Title: atp1a3b, Sodium/potassium-transporting ATPase subunit alpha in Danio rerio [Q4KMK4]

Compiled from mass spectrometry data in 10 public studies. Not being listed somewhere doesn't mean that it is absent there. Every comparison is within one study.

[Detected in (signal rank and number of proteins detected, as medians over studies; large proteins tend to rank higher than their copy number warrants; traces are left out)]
  eye | #54 of 1700 (2 studies, 52 to 55)
  medulla oblongata | #59 of 580 (1 study)
  ventricle | #190 of 5000 (1 study)
  tectum and habenula | #85 of 720 (1 study)
  atrium | #290 of 5300 (1 study)
  heart atrium | #200 of 830 (1 study)
  heart ventricle | #220 of 440 (1 study)
  telencephalon | #390 of 700 (1 study)
  larva | #1400 of 6000 (1 study)
  larval trunk | #2400 of 5700 (1 study)

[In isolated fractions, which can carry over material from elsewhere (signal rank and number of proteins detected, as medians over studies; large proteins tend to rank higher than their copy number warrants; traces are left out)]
  retina photoreceptors, outer segments | #4 of 1000 (1 study)
  brain, myelin | #20 of 480 (1 study)
  skeletal muscle, mitochondria | #160 of 1100 (1 study)

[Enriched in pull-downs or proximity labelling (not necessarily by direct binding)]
  fully decellularized vs native whole ventricles — ventricles of adult zebrafish hearts — 1.6x (n=3)
  half-decellularized vs native whole ventricles — ventricles of adult zebrafish hearts — 1.8x (n=3)